# Protein abundance in the human SK-N-BE(2) neuroblastoma cell line [1-171 of 7554]

SK-N-BE(2) is a human neuroblastoma line derived from a childhood tumour of the sympathetic nervous system. Whole-cell lysate was digested and profiled without labels, and proteins were ranked by copy-number-like iBAQ values.

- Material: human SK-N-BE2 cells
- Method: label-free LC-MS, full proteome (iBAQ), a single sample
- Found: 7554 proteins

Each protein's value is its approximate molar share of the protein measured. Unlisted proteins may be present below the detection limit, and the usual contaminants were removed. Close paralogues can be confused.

{"Symbol": "ACTB", "Protein name": "Actin, cytoplasmic 1", "Share (ppm)": 23000}
{"Symbol": "PPIA", "Protein name": "Peptidyl-prolyl cis-trans isomerase A", "Share (ppm)": 18000}
{"Symbol": "GAPDH", "Protein name": "Glyceraldehyde-3-phosphate dehydrogenase", "Share (ppm)": 17000}
{"Symbol": "TUBB4B", "Protein name": "Tubulin beta-4B chain", "Share (ppm)": 9900}
{"Symbol": "SUMO2", "Protein name": "Small ubiquitin-related modifier 2", "Share (ppm)": 9800}
{"Symbol": "RPS27A", "Protein name": "Ubiquitin-ribosomal protein eS31 fusion protein", "Share (ppm)": 9300}
{"Symbol": "HMGB1", "Protein name": "High mobility group protein B1", "Share (ppm)": 8200}
{"Symbol": "HSPE1", "Protein name": "10 kDa heat shock protein, mitochondrial", "Share (ppm)": 7900}
{"Symbol": "HSP90AB1", "Protein name": "Heat shock protein HSP 90-beta", "Share (ppm)": 7900}
{"Symbol": "MIF", "Protein name": "Macrophage migration inhibitory factor", "Share (ppm)": 6700}
{"Symbol": "PRDX1", "Protein name": "Peroxiredoxin-1", "Share (ppm)": 6500}
{"Symbol": "HSPA8", "Protein name": "Heat shock cognate 71 kDa protein", "Share (ppm)": 6100}
{"Symbol": "TUBA1B", "Protein name": "Tubulin alpha-1B chain", "Share (ppm)": 5600}
{"Symbol": "RPS25", "Protein name": "Small ribosomal subunit protein eS25", "Share (ppm)": 5500}
{"Symbol": "EEF1A1P5/EEF1A1", "Protein name": "Putative elongation factor 1-alpha-like 3", "Share (ppm)": 5300}
{"Symbol": "RPL35", "Protein name": "Large ribosomal subunit protein uL29", "Share (ppm)": 5100}
{"Symbol": "TPI1", "Protein name": "Triosephosphate isomerase", "Share (ppm)": 4800}
{"Symbol": "ALDOA", "Protein name": "Fructose-bisphosphate aldolase A", "Share (ppm)": 4600}
{"Symbol": "RPL7A", "Protein name": "Large ribosomal subunit protein eL8", "Share (ppm)": 4400}
{"Symbol": "PFN1", "Protein name": "Profilin-1", "Share (ppm)": 4300}
{"Symbol": "H2AC14/H2AC12/H2AJ/…", "Protein name": "Histone H2A type 1-J", "Share (ppm)": 4200}
{"Symbol": "HSPD1", "Protein name": "60 kDa heat shock protein, mitochondrial", "Share (ppm)": 4200}
{"Symbol": "H4C1", "Protein name": "Histone H4", "Share (ppm)": 4100}
{"Symbol": "HMGB2", "Protein name": "High mobility group protein B2", "Share (ppm)": 4100}
{"Symbol": "RPS14", "Protein name": "Small ribosomal subunit protein uS11", "Share (ppm)": 4000}
{"Symbol": "LDHB", "Protein name": "L-lactate dehydrogenase B chain", "Share (ppm)": 4000}
{"Symbol": "S100A11", "Protein name": "Protein S100-A11", "Share (ppm)": 3700}
{"Symbol": "PKM", "Protein name": "Pyruvate kinase PKM", "Share (ppm)": 3700}
{"Symbol": "FKBP1A", "Protein name": "Peptidyl-prolyl cis-trans isomerase FKBP1A", "Share (ppm)": 3700}
{"Symbol": "HSPA5", "Protein name": "Endoplasmic reticulum chaperone BiP", "Share (ppm)": 3600}
{"Symbol": "UCHL1", "Protein name": "Ubiquitin carboxyl-terminal hydrolase isozyme L1", "Share (ppm)": 3600}
{"Symbol": "PGK1", "Protein name": "Phosphoglycerate kinase 1", "Share (ppm)": 3500}
{"Symbol": "YWHAZ", "Protein name": "14-3-3 protein zeta/delta", "Share (ppm)": 3500}
{"Symbol": "RPL13", "Protein name": "Large ribosomal subunit protein eL13", "Share (ppm)": 3500}
{"Symbol": "PPIB", "Protein name": "Peptidyl-prolyl cis-trans isomerase B", "Share (ppm)": 3500}
{"Symbol": "NPM1", "Protein name": "Nucleophosmin", "Share (ppm)": 3400}
{"Symbol": "CFL1", "Protein name": "Cofilin-1", "Share (ppm)": 3300}
{"Symbol": "MDH2", "Protein name": "Malate dehydrogenase, mitochondrial", "Share (ppm)": 3200}
{"Symbol": "TAGLN2", "Protein name": "Transgelin-2", "Share (ppm)": 3200}
{"Symbol": "LGALS1", "Protein name": "Galectin-1", "Share (ppm)": 3100}
{"Symbol": "RAN", "Protein name": "GTP-binding nuclear protein Ran", "Share (ppm)": 3100}
{"Symbol": "TKT", "Protein name": "Transketolase", "Share (ppm)": 2900}
{"Symbol": "STMN1", "Protein name": "Stathmin", "Share (ppm)": 2900}
{"Symbol": "RPL22", "Protein name": "Large ribosomal subunit protein eL22", "Share (ppm)": 2900}
{"Symbol": "H1-4", "Protein name": "Histone H1.4", "Share (ppm)": 2900}
{"Symbol": "NME2", "Protein name": "Nucleoside diphosphate kinase B", "Share (ppm)": 2800}
{"Symbol": "HSPA9", "Protein name": "Stress-70 protein, mitochondrial", "Share (ppm)": 2800}
{"Symbol": "RPS27", "Protein name": "Small ribosomal subunit protein eS27", "Share (ppm)": 2700}
{"Symbol": "EIF5A/EIF5A2", "Protein name": "Eukaryotic translation initiation factor 5A-1", "Share (ppm)": 2700}
{"Symbol": "RPSA", "Protein name": "Small ribosomal subunit protein uS2", "Share (ppm)": 2700}
{"Symbol": "RPS20", "Protein name": "Small ribosomal subunit protein uS10", "Share (ppm)": 2600}
{"Symbol": "GPI", "Protein name": "Glucose-6-phosphate isomerase", "Share (ppm)": 2600}
{"Symbol": "RPS19", "Protein name": "Small ribosomal subunit protein eS19", "Share (ppm)": 2500}
{"Symbol": "EEF2", "Protein name": "Elongation factor 2", "Share (ppm)": 2500}
{"Symbol": "RPL27", "Protein name": "Large ribosomal subunit protein eL27", "Share (ppm)": 2500}
{"Symbol": "GSTP1", "Protein name": "Glutathione S-transferase P", "Share (ppm)": 2500}
{"Symbol": "ENO1", "Protein name": "Alpha-enolase", "Share (ppm)": 2500}
{"Symbol": "RPL29", "Protein name": "Large ribosomal subunit protein eL29", "Share (ppm)": 2500}
{"Symbol": "RPL13A", "Protein name": "Large ribosomal subunit protein uL13", "Share (ppm)": 2400}
{"Symbol": "ANXA2/ANXA2P2", "Protein name": "Annexin A2", "Share (ppm)": 2400}
{"Symbol": "RPS11", "Protein name": "Small ribosomal subunit protein uS17", "Share (ppm)": 2400}
{"Symbol": "RPS18", "Protein name": "Small ribosomal subunit protein uS13", "Share (ppm)": 2300}
{"Symbol": "NCL", "Protein name": "Nucleolin", "Share (ppm)": 2300}
{"Symbol": "RPS3A", "Protein name": "Small ribosomal subunit protein eS1", "Share (ppm)": 2300}
{"Symbol": "PRDX2", "Protein name": "Peroxiredoxin-2", "Share (ppm)": 2300}
{"Symbol": "RPL7", "Protein name": "Large ribosomal subunit protein uL30", "Share (ppm)": 2300}
{"Symbol": "AHCY", "Protein name": "Adenosylhomocysteinase", "Share (ppm)": 2300}
{"Symbol": "RPL23A", "Protein name": "Large ribosomal subunit protein uL23", "Share (ppm)": 2300}
{"Symbol": "RPL4", "Protein name": "Large ribosomal subunit protein uL4", "Share (ppm)": 2300}
{"Symbol": "TUBB", "Protein name": "Tubulin beta chain", "Share (ppm)": 2300}
{"Symbol": "TBCA", "Protein name": "Tubulin-specific chaperone A", "Share (ppm)": 2300}
{"Symbol": "RPL26", "Protein name": "Large ribosomal subunit protein uL24", "Share (ppm)": 2200}
{"Symbol": "FSCN1", "Protein name": "Fascin", "Share (ppm)": 2200}
{"Symbol": "RPL36", "Protein name": "Large ribosomal subunit protein eL36", "Share (ppm)": 2200}
{"Symbol": "RPL38", "Protein name": "Large ribosomal subunit protein eL38", "Share (ppm)": 2200}
{"Symbol": "RPS15A", "Protein name": "Small ribosomal subunit protein uS8", "Share (ppm)": 2200}
{"Symbol": "S100A6", "Protein name": "Protein S100-A6", "Share (ppm)": 2200}
{"Symbol": "HSPB1", "Protein name": "Heat shock protein beta-1", "Share (ppm)": 2200}
{"Symbol": "TXN", "Protein name": "Thioredoxin", "Share (ppm)": 2100}
{"Symbol": "RPL14", "Protein name": "Large ribosomal subunit protein eL14", "Share (ppm)": 2100}
{"Symbol": "RPL24", "Protein name": "Large ribosomal subunit protein eL24", "Share (ppm)": 2100}
{"Symbol": "ANP32A", "Protein name": "Acidic leucine-rich nuclear phosphoprotein 32 family member A", "Share (ppm)": 2100}
{"Symbol": "RAC1", "Protein name": "Ras-related C3 botulinum toxin substrate 1", "Share (ppm)": 2100}
{"Symbol": "RPS13", "Protein name": "Small ribosomal subunit protein uS15", "Share (ppm)": 2100}
{"Symbol": "RPS8", "Protein name": "Small ribosomal subunit protein eS8", "Share (ppm)": 2000}
{"Symbol": "RPS21", "Protein name": "Small ribosomal subunit protein eS21", "Share (ppm)": 2000}
{"Symbol": "SLC25A5", "Protein name": "ADP/ATP translocase 2", "Share (ppm)": 2000}
{"Symbol": "ATP5F1B", "Protein name": "ATP synthase F(1) complex subunit beta, mitochondrial", "Share (ppm)": 2000}
{"Symbol": "PTBP1", "Protein name": "Polypyrimidine tract-binding protein 1", "Share (ppm)": 2000}
{"Symbol": "PDIA3", "Protein name": "Protein disulfide-isomerase A3", "Share (ppm)": 2000}
{"Symbol": "RPS4X", "Protein name": "Small ribosomal subunit protein eS4, X isoform", "Share (ppm)": 1900}
{"Symbol": "CLIC1", "Protein name": "Chloride intracellular channel protein 1", "Share (ppm)": 1900}
{"Symbol": "RPL18", "Protein name": "Large ribosomal subunit protein eL18", "Share (ppm)": 1900}
{"Symbol": "RPLP2", "Protein name": "Large ribosomal subunit protein P2", "Share (ppm)": 1900}
{"Symbol": "FABP5", "Protein name": "Fatty acid-binding protein 5", "Share (ppm)": 1900}
{"Symbol": "PHGDH", "Protein name": "D-3-phosphoglycerate dehydrogenase", "Share (ppm)": 1900}
{"Symbol": "RPL12", "Protein name": "Large ribosomal subunit protein uL11", "Share (ppm)": 1900}
{"Symbol": "RPL34", "Protein name": "Large ribosomal subunit protein eL34", "Share (ppm)": 1800}
{"Symbol": "RPS2", "Protein name": "Small ribosomal subunit protein uS5", "Share (ppm)": 1800}
{"Symbol": "NONO", "Protein name": "Non-POU domain-containing octamer-binding protein", "Share (ppm)": 1800}
{"Symbol": "RPS9", "Protein name": "Small ribosomal subunit protein uS4", "Share (ppm)": 1800}
{"Symbol": "PEBP1", "Protein name": "Phosphatidylethanolamine-binding protein 1", "Share (ppm)": 1700}
{"Symbol": "PAICS", "Protein name": "Bifunctional phosphoribosylaminoimidazole carboxylase/phosphoribosylaminoimidazole succinocarboxamide synthetase", "Share (ppm)": 1700}
{"Symbol": "RPL6", "Protein name": "Large ribosomal subunit protein eL6", "Share (ppm)": 1700}
{"Symbol": "HNRNPA1/HNRNPA1L2", "Protein name": "Heterogeneous nuclear ribonucleoprotein A1", "Share (ppm)": 1700}
{"Symbol": "HSP90B1", "Protein name": "Endoplasmin", "Share (ppm)": 1700}
{"Symbol": "XRCC6", "Protein name": "X-ray repair cross-complementing protein 6", "Share (ppm)": 1700}
{"Symbol": "SSBP1", "Protein name": "Single-stranded DNA-binding protein, mitochondrial", "Share (ppm)": 1700}
{"Symbol": "DPYSL2", "Protein name": "Dihydropyrimidinase-related protein 2", "Share (ppm)": 1600}
{"Symbol": "RPL28", "Protein name": "Large ribosomal subunit protein eL28", "Share (ppm)": 1600}
{"Symbol": "RPS16", "Protein name": "Small ribosomal subunit protein uS9", "Share (ppm)": 1600}
{"Symbol": "ATP5F1A", "Protein name": "ATP synthase F(1) complex subunit alpha, mitochondrial", "Share (ppm)": 1600}
{"Symbol": "YWHAG", "Protein name": "14-3-3 protein gamma", "Share (ppm)": 1600}
{"Symbol": "SFPQ", "Protein name": "Splicing factor, proline- and glutamine-rich", "Share (ppm)": 1600}
{"Symbol": "PTMS", "Protein name": "Parathymosin", "Share (ppm)": 1600}
{"Symbol": "RPL10A", "Protein name": "Large ribosomal subunit protein uL1", "Share (ppm)": 1500}
{"Symbol": "HNRNPD", "Protein name": "Heterogeneous nuclear ribonucleoprotein D0", "Share (ppm)": 1500}
{"Symbol": "EEF1G", "Protein name": "Elongation factor 1-gamma", "Share (ppm)": 1500}
{"Symbol": "RPL31", "Protein name": "Large ribosomal subunit protein eL31", "Share (ppm)": 1500}
{"Symbol": "RPL19", "Protein name": "Large ribosomal subunit protein eL19", "Share (ppm)": 1500}
{"Symbol": "EIF4A1", "Protein name": "Eukaryotic initiation factor 4A-I", "Share (ppm)": 1500}
{"Symbol": "RPS3", "Protein name": "Small ribosomal subunit protein uS3", "Share (ppm)": 1500}
{"Symbol": "RPL5", "Protein name": "Large ribosomal subunit protein uL18", "Share (ppm)": 1500}
{"Symbol": "STMN2", "Protein name": "Stathmin-2", "Share (ppm)": 1400}
{"Symbol": "RPL27A", "Protein name": "Large ribosomal subunit protein uL15", "Share (ppm)": 1400}
{"Symbol": "UBE2N/UBE2NL", "Protein name": "Ubiquitin-conjugating enzyme E2 N", "Share (ppm)": 1400}
{"Symbol": "YWHAQ", "Protein name": "14-3-3 protein theta", "Share (ppm)": 1400}
{"Symbol": "YWHAE", "Protein name": "14-3-3 protein epsilon", "Share (ppm)": 1400}
{"Symbol": "RPL30", "Protein name": "Large ribosomal subunit protein eL30", "Share (ppm)": 1400}
{"Symbol": "PCBP2", "Protein name": "Poly(rC)-binding protein 2", "Share (ppm)": 1400}
{"Symbol": "H1-5", "Protein name": "Histone H1.5", "Share (ppm)": 1400}
{"Symbol": "LDHA", "Protein name": "L-lactate dehydrogenase A chain", "Share (ppm)": 1400}
{"Symbol": "NACA", "Protein name": "Nascent polypeptide-associated complex subunit alpha", "Share (ppm)": 1400}
{"Symbol": "SERBP1", "Protein name": "SERPINE1 mRNA-binding protein 1", "Share (ppm)": 1300}
{"Symbol": "HNRNPA2B1", "Protein name": "Heterogeneous nuclear ribonucleoproteins A2/B1", "Share (ppm)": 1300}
{"Symbol": "PSMA5", "Protein name": "Proteasome subunit alpha type-5", "Share (ppm)": 1300}
{"Symbol": "ARPC4", "Protein name": "Actin-related protein 2/3 complex subunit 4", "Share (ppm)": 1300}
{"Symbol": "ACLY", "Protein name": "ATP-citrate synthase", "Share (ppm)": 1300}
{"Symbol": "H1-0", "Protein name": "Histone H1.0", "Share (ppm)": 1300}
{"Symbol": "PHB2", "Protein name": "Prohibitin-2", "Share (ppm)": 1300}
{"Symbol": "HNRNPK", "Protein name": "Heterogeneous nuclear ribonucleoprotein K", "Share (ppm)": 1300}
{"Symbol": "RPLP0", "Protein name": "Large ribosomal subunit protein uL10", "Share (ppm)": 1300}
{"Symbol": "SOD1", "Protein name": "Superoxide dismutase [Cu-Zn]", "Share (ppm)": 1300}
{"Symbol": "VDAC2", "Protein name": "Non-selective voltage-gated ion channel VDAC2", "Share (ppm)": 1300}
{"Symbol": "PCNA", "Protein name": "Proliferating cell nuclear antigen", "Share (ppm)": 1300}
{"Symbol": "RPL23", "Protein name": "Large ribosomal subunit protein uL14", "Share (ppm)": 1300}
{"Symbol": "CCT8", "Protein name": "T-complex protein 1 subunit theta", "Share (ppm)": 1300}
{"Symbol": "CYCS", "Protein name": "Cytochrome c", "Share (ppm)": 1300}
{"Symbol": "HNRNPU", "Protein name": "Heterogeneous nuclear ribonucleoprotein U", "Share (ppm)": 1300}
{"Symbol": "FASN", "Protein name": "Fatty acid synthase", "Share (ppm)": 1300}
{"Symbol": "MSN", "Protein name": "Moesin", "Share (ppm)": 1300}
{"Symbol": "PCBP1", "Protein name": "Poly(rC)-binding protein 1", "Share (ppm)": 1200}
{"Symbol": "RPL35A", "Protein name": "Large ribosomal subunit protein eL33", "Share (ppm)": 1200}
{"Symbol": "PGAM1", "Protein name": "Phosphoglycerate mutase 1", "Share (ppm)": 1200}
{"Symbol": "PFDN2", "Protein name": "Prefoldin subunit 2", "Share (ppm)": 1200}
{"Symbol": "COX4I1", "Protein name": "Cytochrome c oxidase subunit 4 isoform 1, mitochondrial", "Share (ppm)": 1200}
{"Symbol": "RPLP1", "Protein name": "Large ribosomal subunit protein P1", "Share (ppm)": 1200}
{"Symbol": "MDH1", "Protein name": "Malate dehydrogenase, cytoplasmic", "Share (ppm)": 1200}
{"Symbol": "PSAT1", "Protein name": "Phosphoserine aminotransferase", "Share (ppm)": 1200}
{"Symbol": "SRP14", "Protein name": "Signal recognition particle 14 kDa protein", "Share (ppm)": 1200}
{"Symbol": "KHSRP", "Protein name": "Far upstream element-binding protein 2", "Share (ppm)": 1200}
{"Symbol": "RHOA", "Protein name": "Transforming protein RhoA", "Share (ppm)": 1200}
{"Symbol": "AK2", "Protein name": "Adenylate kinase 2, mitochondrial", "Share (ppm)": 1200}
{"Symbol": "FUS", "Protein name": "RNA-binding protein FUS", "Share (ppm)": 1200}
{"Symbol": "H1-2", "Protein name": "Histone H1.2", "Share (ppm)": 1200}
{"Symbol": "RPS6", "Protein name": "Small ribosomal subunit protein eS6", "Share (ppm)": 1100}
{"Symbol": "CCT6A", "Protein name": "T-complex protein 1 subunit zeta", "Share (ppm)": 1100}
{"Symbol": "ARHGDIA", "Protein name": "Rho GDP-dissociation inhibitor 1", "Share (ppm)": 1100}
{"Symbol": "HMGB3", "Protein name": "High mobility group protein B3", "Share (ppm)": 1100}
{"Symbol": "ST13/ST13P5", "Protein name": "Hsc70-interacting protein", "Share (ppm)": 1100}
{"Symbol": "LSM3", "Protein name": "U6 snRNA-associated Sm-like protein LSm3", "Share (ppm)": 1100}

The neuronal deubiquitinase UCHL1 ranks among the most abundant proteins, which fits the neural-crest origin of the line.